Tc00.1047053506577.54 60S ribosomal protein L6, Trypanosoma cruzi

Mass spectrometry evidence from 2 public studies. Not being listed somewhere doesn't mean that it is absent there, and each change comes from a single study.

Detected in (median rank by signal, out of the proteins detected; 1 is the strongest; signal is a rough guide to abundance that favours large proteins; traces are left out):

epimastigotes	rank 190 of 7500 (1 study)
cultured cells	rank 170 of 1900 (1 study)
amastigotes	rank 290 of 4700 (1 study)
cultured cells	rank 210 of 1900 (1 study)
trypomastigotes	rank 650 of 3400 (1 study)

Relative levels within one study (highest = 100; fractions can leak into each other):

epimastigotes 100, amastigotes 51, trypomastigotes 28